## Proteins co-immunoprecipitating with EZH2 from the cytoplasmic fraction of mouse B16 melanoma cells

EZH2 was immunoprecipitated from the cytoplasmic fraction of mouse B16 melanoma cells and compared with an isotype IgG control. EZH2 is best known as the nuclear histone methyltransferase of polycomb repressive complex 2, but the study reports a cytosolic pool that binds IMPDH2 and supports GTP production.

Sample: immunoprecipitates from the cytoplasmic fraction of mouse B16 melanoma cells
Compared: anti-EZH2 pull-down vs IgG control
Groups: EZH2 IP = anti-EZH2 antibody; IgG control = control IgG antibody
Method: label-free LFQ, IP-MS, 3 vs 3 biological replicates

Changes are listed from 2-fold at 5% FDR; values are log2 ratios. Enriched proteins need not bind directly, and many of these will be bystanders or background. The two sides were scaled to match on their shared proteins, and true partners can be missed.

Of 757 proteins tested, 139 were enriched.

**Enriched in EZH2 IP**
Vcp [Q01853]: +6.2, 3/3 agree, q=6e-08; Kif5b [Q61768]: +5.5, 3/3 agree, q=1e-06; Pycr3 [Q9DCC4]: +3.1, 3/3 agree, q=0.0003; Immt [Q8CAQ8]: +2.6, 3/3 agree, q=0.002; Iap [P03975]: +2.5, 3/3 agree, q=3e-06; Psmc4 [P54775]: +1.9, 3/3 agree, q=0.0008; Psmc1 [P62192]: +1.7, 3/3 agree, q=0.006; Psmd6 [Q99JI4]: +1.7, 3/3 agree, q=0.003; Rcc2 [Q8BK67]: +1.7, 3/3 agree, q=0.005; Luc7l2 [Q7TNC4]: +1.6, 3/3 agree, q=0.002; Ddx3x/D1Pas1 [Q62167]: +1.5, 3/3 agree, q=9e-05; Slc25a5 [P51881]: +1.5, 3/3 agree, q=5e-05; Psmd1 [Q3TXS7]: +1.5, 3/3 agree, q=0.005; Psmd11 [Q8BG32]: +1.5, 3/3 agree, q=0.002; Psmb6 [Q60692]: +1.4, 3/3 agree, q=0.001; Slc25a4 [P48962]: +1.3, 3/3 agree, q=0.0007; Psmc6 [P62334]: +1.3, 3/3 agree, q=0.0003; Psmd4 [O35226]: +1.3, 3/3 agree, q=0.0007; Psmd3 [P14685]: +1.3, 3/3 agree, q=0.0004; Psmb5 [O55234]: +1.3, 3/3 agree, q=0.01; Psmd2 [Q8VDM4]: +1.3, 3/3 agree, q=0.0004; Psmc2 [P46471]: +1.2, 3/3 agree, q=0.0004; Psmc5 [P62196]: +1.2, 3/3 agree, q=0.004; Psma6 [Q9QUM9]: +1.2, 3/3 agree, q=0.001.
Psmb4 [P99026]: +1.2, 3/3 agree, q=0.0004; Ddx5/Ddx17 [Q61656]: +1.2, 3/3 agree, q=0.008; Eef1a1 [P10126]: +1.2, 3/3 agree, q=0.0004; RTRAF [Q9CQE8]: +1.2, 3/3 agree, q=0.003; Myo7a [P97479]: +1.2, 3/3 agree, q=0.005; Slc25a3 [Q8VEM8]: +1.1, 3/3 agree, q=0.008; Psmd14 [O35593]: +1.1, 3/3 agree, q=0.005; Psmb7 [P70195]: +1.1, 3/3 agree, q=0.003; Arhgef2 [Q60875]: +1.1, 3/3 agree, q=0.004; Psmd7 [P26516]: +1.1, 3/3 agree, q=0.008; Psmc3 [O88685]: +1.1, 3/3 agree, q=0.001; Impdh2 [P24547]: +1.1, 3/3 agree, q=0.0008; Ddx1 [Q91VR5]: +1.0, 3/3 agree, q=0.005; Psma1 [Q9R1P4]: +1.0, 3/3 agree, q=0.0004; Psmb1 [O09061]: +1.0, 3/3 agree, q=0.002; Psma4 [Q9R1P0]: +1.0, 3/3 agree, q=0.008; Psma5 [Q9Z2U1]: +1.0, 3/3 agree, q=0.0007.

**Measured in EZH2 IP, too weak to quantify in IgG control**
Suz12 [Q80U70]: 3/3 replicates; Ezh2 [Q61188]: 3/3 replicates; Ufd1 [P70362]: 3/3 replicates; Rbbp4 [Q60972]: 3/3 replicates; Aebp2 [Q9Z248]: 3/3 replicates; Eed [Q921E6]: 3/3 replicates; Faf2 [Q3TDN2]: 3/3 replicates; Lig1 [P37913]: 3/3 replicates; Pbxip1 [Q3TVI8]: 3/3 replicates; Ezh1 [P70351]: 3/3 replicates; Rbbp7 [Q60973]: 3/3 replicates; Ubr4 [A2AN08]: 3/3 replicates; Sgpp1 [Q9JI99]: 3/3 replicates; Kcmf1 [Q80UY2]: 3/3 replicates; Safb [D3YXK2]: 3/3 replicates; Dr1 [Q91WV0]: 3/3 replicates; Faf1 [P54731]: 3/3 replicates; Wasl [Q91YD9]: 3/3 replicates; Trim21 [Q62191]: 3/3 replicates; Elob [P62869]: 3/3 replicates; Klc2 [O88448]: 3/3 replicates; Usp7 [Q6A4J8]: 3/3 replicates; Rtcb [Q99LF4]: 3/3 replicates; Crip2 [Q9DCT8]: 3/3 replicates; Bag6 [Q9Z1R2]: 3/3 replicates; Mrps31 [Q61733]: 3/3 replicates; Eif4b [Q8BGD9]: 3/3 replicates; Gsk3b [Q9WV60]: 3/3 replicates; H2az2/H2az1 [Q3THW5]: 3/3 replicates; Drap1 [Q9D6N5]: 3/3 replicates.
Psmd8 [Q9CX56]: 3/3 replicates; Pin1 [Q9QUR7]: 3/3 replicates; U2af1 [Q9D883]: 3/3 replicates; Ubl4a [P21126]: 3/3 replicates; Mapk1 [P63085]: 3/3 replicates; Rpl28 [P41105]: 3/3 replicates; Cdc42bpb [Q7TT50]: 3/3 replicates; Upf1 [Q9EPU0]: 3/3 replicates; Get3 [O54984]: 3/3 replicates; Vapa [Q9WV55]: 3/3 replicates; Syncrip [Q7TMK9]: 3/3 replicates; Erh [P84089]: 3/3 replicates; Septin9 [Q80UG5]: 3/3 replicates; Vbp1 [P61759]: 3/3 replicates; Ddx42 [Q810A7]: 3/3 replicates; Eif5b [Q05D44]: 3/3 replicates; Sec31b [Q3TZ89]: 3/3 replicates; Lsm12 [Q9D0R8]: 3/3 replicates; Sdf2l1 [Q9ESP1]: 3/3 replicates; Trim11 [Q99PQ2]: 3/3 replicates; Eif3g [Q9Z1D1]: 3/3 replicates; Myo5a [Q99104]: 3/3 replicates; Srsf10 [Q9R0U0]: 3/3 replicates; Timm13 [P62075]: 3/3 replicates; Alyref/Alyref2 [O08583]: 3/3 replicates; Hnrnph1/Hnrnph2 [O35737]: 3/3 replicates; Atp5f1e [P56382]: 3/3 replicates; Tmpo [Q61029]: 3/3 replicates; Vcpip1 [Q8CDG3]: 3/3 replicates; Aldh9a1 [Q9JLJ2]: 3/3 replicates.
Myo1c [Q9WTI7]: 3/3 replicates; Dhx15 [O35286]: 3/3 replicates; Srp68 [Q8BMA6]: 3/3 replicates; Renbp [P82343]: 3/3 replicates; Farsb [Q9WUA2]: 3/3 replicates; Rcn2 [Q8BP92]: 3/3 replicates; Csrp1 [P97315]: 3/3 replicates; Srsf3 [P84104]: 3/3 replicates; Farsa [Q8C0C7]: 3/3 replicates; Ctnnd1 [P30999]: 3/3 replicates; U2af2 [P26369]: 3/3 replicates; Erlin2/Erlin1 [Q8BFZ9]: 3/3 replicates; Soat1 [Q61263]: 3/3 replicates; Sgpl1 [Q8R0X7]: 3/3 replicates; Letm1 [Q9Z2I0]: 3/3 replicates; Eif3k [Q9DBZ5]: 3/3 replicates; Maged1 [Q9QYH6]: 3/3 replicates; Chchd3 [Q9CRB9]: 3/3 replicates; Zc3hav1 [Q3UPF5]: 3/3 replicates; Snrpd2 [P62317]: 3/3 replicates; Septin7 [O55131]: 3/3 replicates; Pycr2 [Q922Q4]: 3/3 replicates; Twf1 [Q91YR1]: 3/3 replicates; Tcea1 [P10711]: 3/3 replicates; Csnk2b [P67871]: 3/3 replicates; Hnrnpll [Q921F4]: 3/3 replicates; Tsg101 [Q61187]: 3/3 replicates; Med15 [Q924H2]: 3/3 replicates; Phf19 [Q9CXG9]: 3/3 replicates; Gnas [P63094]: 3/3 replicates.
Hnrnpm [Q9D0E1]: 3/3 replicates; Cul1 [Q9WTX6]: 3/3 replicates; Plaa [P27612]: 3/3 replicates; Cyfip1/Cyfip2 [Q7TMB8]: 3/3 replicates; Cops3 [O88543]: 3/3 replicates; Slc25a12 [Q8BH59]: 3/3 replicates; Timm8b [P62077]: 3/3 replicates; Aldh18a1 [Q9Z110]: 3/3 replicates.

The ATPase VCP (p97) is strongly enriched, its cofactors Ufd1 and Faf2 were found only with EZH2, and many 26S proteasome subunits are enriched; this points to protein-degradation machinery co-purifying with cytoplasmic EZH2. The PRC2 core (Suz12, Eed, Rbbp4, Rbbp7), the accessory subunit Aebp2 and the paralogue Ezh1 also co-purify, suggesting assembled PRC2 in the cytoplasmic fraction, although nuclear carry-over cannot be excluded. Iap is the gag-like protein of endogenous intracisternal A-particle retroelements, which are highly expressed in mouse cell lines.